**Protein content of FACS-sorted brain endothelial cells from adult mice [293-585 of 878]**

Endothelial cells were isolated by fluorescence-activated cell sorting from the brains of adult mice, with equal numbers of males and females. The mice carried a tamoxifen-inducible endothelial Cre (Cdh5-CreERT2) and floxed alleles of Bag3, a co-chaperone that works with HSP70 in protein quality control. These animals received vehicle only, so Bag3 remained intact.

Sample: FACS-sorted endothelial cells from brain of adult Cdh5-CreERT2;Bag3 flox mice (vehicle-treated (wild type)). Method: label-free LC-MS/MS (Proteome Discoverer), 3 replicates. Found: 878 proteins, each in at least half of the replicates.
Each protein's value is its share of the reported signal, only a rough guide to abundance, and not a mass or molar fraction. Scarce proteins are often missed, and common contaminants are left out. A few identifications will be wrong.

Gene	Protein name	Amount (ppm)
Pdha1	Pyruvate dehydrogenase E1 component subunit alpha, somatic form, mitochondrial	250
Etfa	Electron transfer flavoprotein subunit alpha, mitochondrial	250
Fh	Fumarate hydratase, mitochondrial	250
Icam2	Intercellular adhesion molecule 2	250
Rab8b	Ras-related protein Rab-8B	240
Smc1a	Structural maintenance of chromosomes protein 1A	240
Vamp3	Vesicle-associated membrane protein 3	240
Lama5	Laminin subunit alpha-5	240
Ndufs1	NADH-ubiquinone oxidoreductase 75 kDa subunit, mitochondrial	240
Eef1d	Elongation factor 1-delta	240
Dlst	Dihydrolipoyllysine-residue succinyltransferase component of 2-oxoglutarate dehydrogenase complex, mitochondrial	230
Rpl3	Large ribosomal subunit protein uL3	230
Rpl24	Large ribosomal subunit protein eL24	230
Rps16	Small ribosomal subunit protein uS9	230
Lyn	Tyrosine-protein kinase Lyn	230
Lrrc59	Leucine-rich repeat-containing protein 59	220
Ablim1	Actin-binding LIM protein 1	220
Rab5c	Ras-related protein Rab-5C	220
H1-3	Histone H1.3	220
Ppm1f	Protein phosphatase 1F	220
NP_001185927		210
Kif5b	Kinesin-1 heavy chain	210
Lman1	Protein ERGIC-53	210
Sun1	SUN domain-containing protein 1	210
Eogt	EGF domain-specific O-linked N-acetylglucosamine transferase	210
Sfxn3	Sideroflexin-3	210
Cct6a	T-complex protein 1 subunit zeta	210
Nos3	Nitric oxide synthase 3	210
Tmed9	Transmembrane emp24 domain-containing protein 9	210
Ap2a2	AP-2 complex subunit alpha-2	210
Pakap	Paralemmin A kinase anchor protein	210
Cct2	T-complex protein 1 subunit beta	210
Sypl1	Synaptophysin-like protein 1	210
Psma7	Proteasome subunit alpha type-7	210
Rps20	Small ribosomal subunit protein uS10	210
Tmod3	Tropomodulin-3	210
Rpl14	Large ribosomal subunit protein eL14	200
Rsu1	Ras suppressor protein 1	200
Raly	RNA-binding protein Raly	200
Matr3	Matrin-3	200
Arhgap1	Rho GTPase activating protein 1	200
Ralb	Ras-related protein Ral-B	200
Cct8	T-complex protein 1 subunit theta	200
Uqcrfs1	Cytochrome b-c1 complex subunit Rieske, mitochondrial	200
Actr3	Actin-related protein 3	200
Rab14	Ras-related protein Rab-14	200
Rpl23a	Large ribosomal subunit protein uL23	200
Ssb	Lupus La protein homolog	200
Nono	Non-POU domain-containing octamer-binding protein	200
Rpl9-ps6	Large ribosomal subunit protein uL6	200
Cyfip1	Cytoplasmic FMR1-interacting protein 1	190
Idh3a	Isocitrate dehydrogenase	190
Prdx5	Peroxiredoxin-5, mitochondrial	190
Eftud2	116 kDa U5 small nuclear ribonucleoprotein component	190
Atp2a3	Sarcoplasmic/endoplasmic reticulum calcium ATPase 3	190
Erlin2	Erlin-2	190
Parvb	Beta-parvin	190
Pura	Transcriptional activator protein Pur-alpha	190
Snrnp200	U5 small nuclear ribonucleoprotein 200 kDa helicase	190
Eef1b	Elongation factor 1-beta	190
Uba1	Ubiquitin-like modifier-activating enzyme 1	180
Eif4a1	Eukaryotic initiation factor 4A-I	180
Csrp1	Cysteine and glycine-rich protein 1	180
Endod1	Endonuclease domain-containing 1 protein	180
Por	NADPH--cytochrome P450 reductase	180
Rpl10a	Large ribosomal subunit protein uL1	180
Rps19	Small ribosomal subunit protein eS19	180
Pcbp1	Poly(rC)-binding protein 1	180
Hsd17b11	Estradiol 17-beta-dehydrogenase 11	180
Rps14	Small ribosomal subunit protein uS11	180
Phb2	Prohibitin-2	180
Bcam	Basal cell adhesion molecule	180
Prkcsh	Glucosidase 2 subunit beta	180
U2af2	Splicing factor U2AF 65 kDa subunit	180
Aldh6a1	Methylmalonate-semialdehyde/malonate-semialdehyde dehydrogenase [acylating], mitochondrial	180
Ahcy	Adenosylhomocysteinase	180
Tpi1	Triosephosphate isomerase	180
Psma5	Proteasome subunit alpha type-5	180
Arpc4	Actin-related protein 2/3 complex subunit 4	170
Srsf7	Serine/arginine-rich splicing factor 7	170
Jcad	Junctional cadherin 5-associated protein	170
Actr2	Actin-related protein 2	170
Cmpk2	UMP-CMP kinase 2, mitochondrial	170
Sf3b1	Splicing factor 3b, subunit 1	170
Ccdc141	Coiled-coil domain-containing protein 141	170
Prdx6	Peroxiredoxin-6	170
Psme1	Proteasome activator complex subunit 1	170
Snrpd2	Small nuclear ribonucleoprotein Sm D2	170
Hnrnpul2	Heterogeneous nuclear ribonucleoprotein U-like protein 2	170
Mapk3	Mitogen-activated protein kinase 3	170
Snrpd1	Small nuclear ribonucleoprotein Sm D1	170
Aldh3a2	Aldehyde dehydrogenase	170
Lum	Lumican	170
Atp5po	ATP synthase peripheral stalk subunit OSCP, mitochondrial	170
Ddx3x	ATP-dependent RNA helicase DDX3X	160
Syncrip	Synaptotagmin binding, cytoplasmic RNA interacting protein	160
Itih3	Inter-alpha-trypsin inhibitor heavy chain H3	160
Abcg2	Broad substrate specificity ATP-binding cassette transporter ABCG2	160
Niban2	Protein Niban 2	160
Arpc2	Actin-related protein 2/3 complex subunit 2	160
Gnaq	Guanine nucleotide-binding protein G(q) subunit alpha	160
Rpl38	Large ribosomal subunit protein eL38	160
Fmo1	Flavin-containing monooxygenase 1	160
Cdh5	Cadherin-5	150
Itpr3	Inositol 1,4,5-trisphosphate-gated calcium channel ITPR3	150
Mdh1	Malate dehydrogenase	150
Arpc5	Actin-related protein 2/3 complex subunit 5	150
Npm1	Nucleophosmin	150
Erh	Enhancer of rudimentary homolog	150
Pkp1	Plakophilin-1	150
Rbbp4	Histone-binding protein RBBP4	150
Slc16a1	Monocarboxylate transporter 1	150
Scarb2	Lysosome membrane protein 2	150
Rpl22	Large ribosomal subunit protein eL22	150
Rtn4	Reticulon-4	150
Cpne1	Copine-1	150
Pdcd6ip	Programmed cell death 6-interacting protein	150
Ssr1	Translocon-associated protein subunit alpha	150
Acadm	Medium-chain specific acyl-CoA dehydrogenase, mitochondrial	150
Hsd17b4	Peroxisomal multifunctional enzyme type 2	150
Psma6	Proteasome subunit alpha type-6	150
Atp5pd	ATP synthase peripheral stalk subunit d, mitochondrial	150
Hnrnpa0	Heterogeneous nuclear ribonucleoprotein A0	140
Prkar2a	cAMP-dependent protein kinase type II-alpha regulatory subunit	140
Myo1b	Myo1b protein	140
Rpl18	Large ribosomal subunit protein eL18	140
Hdgf	Heparin binding growth factor	140
Sucla2	Succinate--CoA ligase [ADP-forming] subunit beta, mitochondrial	140
Ruvbl1	RuvB-like 1	140
Alpl	Alkaline phosphatase, tissue-nonspecific isozyme	140
Tagln2	Transgelin-2	140
Rras	Ras-related protein R-Ras	140
Tuba4a	Tubulin alpha chain	140
Ap2b1	AP complex subunit beta	140
Trim28	Transcription intermediary factor 1-beta	140
Erp44	Endoplasmic reticulum resident protein 44	140
Rpl27	Large ribosomal subunit protein eL27	140
Palm	Paralemmin-1	130
Ech1	Delta(3,5)-Delta(2,4)-dienoyl-CoA isomerase, mitochondrial	130
Atp6v1a	V-type proton ATPase catalytic subunit A	130
Acot9	Acyl-coenzyme A thioesterase 9, mitochondrial	130
Rab2a	Ras-related protein Rab-2A	130
Gm45713	Large ribosomal subunit protein uL13	130
Chchd3	MICOS complex subunit Mic19	130
Prpf19	Pre-mRNA-processing factor 19	130
Hspa1b	Heat shock 70 kDa protein 1B	130
Tapbp	Tapasin	130
Des	Desmin	130
Ap2s1	AP-2 complex subunit sigma	130
Septin7	Septin	130
Ak3	GTP:AMP phosphotransferase AK3, mitochondrial	130
Esam	Endothelial cell-selective adhesion molecule	130
Smarcc2	SWI/SNF complex subunit SMARCC2	130
Eif5a	Eukaryotic translation initiation factor 5A-1	130
Pdlim5	ENH isoform 1e	130
Lbr	Delta(14)-sterol reductase LBR	120
Uggt1	UDP-glucose:glycoprotein glucosyltransferase 1	120
Rcn2	Reticulocalbin-2	120
Sf3a3	Splicing factor 3A subunit 3	120
Rbm14	RNA-binding protein 14	120
Map4	Microtubule-associated protein 4	120
Hmgb2	High mobility group protein B2	120
Etfdh	Electron transfer flavoprotein-ubiquinone oxidoreductase, mitochondrial	120
Asah1	Acid ceramidase	120
Dctn2	Dynactin subunit 2	120
Rbmx	RNA-binding motif protein, X chromosome	120
Nucb1	Nucleobindin-1	120
Hsp90aa1	Heat shock protein HSP 90-alpha	120
Snx2	Sorting nexin-2	120
Xdh	Xanthine dehydrogenase/oxidase	120
Tubb2a	Tubulin beta-2A chain	120
Eif4a3l2	Eukaryotic initiation factor 4A-III	120
M6pr	Cation-dependent mannose-6-phosphate receptor	120
Pon2	Serum paraoxonase/arylesterase 2	110
Serpinf1	Pigment epithelium-derived factor	110
Hnrnpdl	Heterogeneous nuclear ribonucleoprotein D-like	110
Pof1b	Protein POF1B	110
Palmd	Palmdelphin	110
Cap1	Adenylyl cyclase-associated protein 1	110
Serpina3k	Serine (or cysteine) peptidase inhibitor, clade A, member 3K	110
Synm	Synemin	110
Fbln1	Fibulin-1	110
Capns1	Calpain small subunit 1	110
Mvp	Major vault protein	110
Cdc42	Cell division control protein 42 homolog	110
Stxbp1	Syntaxin-binding protein 1	110
Ywhah	14-3-3 protein eta	110
Rps24	Small ribosomal subunit protein eS24	110
Rdx	Radixin	110
Rbm25	RNA-binding protein 25	110
Rtcb	RNA-splicing ligase RtcB homolog	110
Dusp3	Dual specificity protein phosphatase	110
Dhrs7	Dehydrogenase/reductase 7	110
Hspa4	Heat shock 70 kDa protein 4	110
Blvrb	Biliverdin reductase B	110
Abcc4	ATP-binding cassette sub-family C member 4	110
Ywhab	14-3-3 protein beta/alpha	100
Lamp2	Lysosome-associated membrane glycoprotein 2	100
Dysf	Dysferlin	100
Top1	DNA topoisomerase 1	100
Serpinb6a	Serpin B6	100
Sntb2	Sntb2 protein	100
Pcyox1	Prenylcysteine oxidase 1	100
Anpep	Aminopeptidase N	100
Pebp1	Phosphatidylethanolamine-binding protein 1	100
Wdr1	WD repeat-containing protein 1	100
Nes	Nestin	100
Fmo2	Dimethylaniline monooxygenase [N-oxide-forming] 2	100
Add1	Alpha-adducin	100
Isg15	Ubiquitin-like protein ISG15	98
Uqcrq	Cytochrome b-c1 complex subunit 8	97
Eps15l1	Epidermal growth factor receptor pathway substrate 15-like 1	96
Tmem43	Transmembrane protein 43	96
Sec22b	Vesicle-trafficking protein SEC22b	96
Actr1a	Alpha-centractin	96
C3	Complement C3	96
Dstn	Destrin	96
Tpd52l2	Tumor protein D52-like 2	95
Krt8	Keratin, type II cytoskeletal 8	95
Col6a1	Collagen alpha-1(VI) chain	95
Psmb1	Proteasome subunit beta type-1	95
Prpf40a	Pre-mRNA processing factor 40A	95
Erg	Transcriptional regulator ERG	94
Nup93	Nuclear pore complex protein Nup93	94
Myef2	Myelin expression factor 2	94
Ctsd	Cathepsin D	94
Pcca	Propionyl-CoA carboxylase alpha chain, mitochondrial	93
Rrbp1	Ribosome-binding protein 1	93
Khdrbs1	KH domain-containing, RNA-binding, signal transduction-associated protein 1	92
Septin9	Septin-9	92
Septin8	Septin-8	92
Arf6	ADP-ribosylation factor 6	92
Sdhb	Succinate dehydrogenase [ubiquinone] iron-sulfur subunit, mitochondrial	92
Crip2	Cysteine-rich protein 2	91
Slc25a11	Mitochondrial 2-oxoglutarate/malate carrier protein	90
Cct4	T-complex protein 1 subunit delta	89
Sf3b2	Splicing factor 3B subunit 2	89
Ppp2r1a	Serine/threonine-protein phosphatase 2A 65 kDa regulatory subunit A alpha isoform	89
Sqor	Sulfide:quinone oxidoreductase, mitochondrial	89
Gatd3	Glutamine amidotransferase-like class 1 domain-containing protein 3, mitochondrial	88
NP_112419		88
Nap1l4	Nap1l4 protein	88
Anxa4	Annexin A4	87
C1qbp	Complement component 1 Q subcomponent-binding protein, mitochondrial	86
Gvin1	GTPase, very large interferon inducible 1	86
Atp2b1	Plasma membrane calcium-transporting ATPase 1	86
Rps18-ps6	Small ribosomal subunit protein uS13	86
Pls3	Plastin-3	85
Cobll1	Cordon-bleu protein-like 1	85
Tcp1	T-complex protein 1 subunit alpha	85
Macf1	Microtubule-actin crosslinking factor 1	82
Hspe1	10 kDa heat shock protein, mitochondrial	82
Aoc3	Amine oxidase [copper-containing] 3	82
Copb1	Coatomer subunit beta	82
Hpcal1	Hippocalcin-like protein 1	81
Ywhaq	14-3-3 protein theta	81
Ap1m1	AP-1 complex subunit mu-1	81
Mb	Myoglobin	81
Add3	Gamma-adducin	81
Fermt2	Fermitin family homolog 2	81
Nomo1	BOS complex subunit NOMO1	80
Prdx4	Peroxiredoxin-4	80
Psma3	Proteasome subunit alpha type-3	80
Kctd12	Potassium channel tetramerisation domain containing 12	79
Pxn	Paxillin	79
Clic5	Chloride intracellular channel protein	79
Nampt	Nicotinamide phosphoribosyltransferase	78
Camk2d	Calcium/calmodulin-dependent protein kinase type II subunit delta	78
Hars1	Histidine--tRNA ligase, cytoplasmic	78
FAM120A	Constitutive coactivator of PPAR-gamma-like protein 1	77
Erp29	Endoplasmic reticulum resident protein 29	77
Cyb5b	Cytochrome b5 type B	77
Rab1b	small monomeric GTPase	77
Ddah1	N(G),N(G)-dimethylarginine dimethylaminohydrolase 1	76
Banf1	Barrier-to-autointegration factor	74
Eci2	Enoyl-CoA delta isomerase 2	74
Mta2	Metastasis-associated protein MTA2	74
Hnrnph3	Heterogeneous nuclear ribonucleoprotein H3	73
Anxa11	Annexin A11	73
Dctn1	Dynactin subunit 1	73
Acaa1a	3-ketoacyl-CoA thiolase A, peroxisomal	73
Ewsr1	Ewing sarcoma breakpoint region 1	72
Cavin3	Caveolae-associated protein 3	72
Snx1	Sorting nexin-1	71
Snrnp70	U1 small nuclear ribonucleoprotein 70 kDa	71
Rps17	Small ribosomal subunit protein eS17	71
Ssr4	Translocon-associated protein subunit delta	71
Nap1l1	Nucleosome assembly protein 1-like 1	69
Hal	Histidine ammonia-lyase	69
Tpr	Nucleoprotein TPR	69
Ppp2cb	Serine/threonine-protein phosphatase 2A catalytic subunit beta isoform	69
Txndc12	Thioredoxin domain-containing protein 12	68
Qki	KH domain-containing RNA-binding protein QKI	68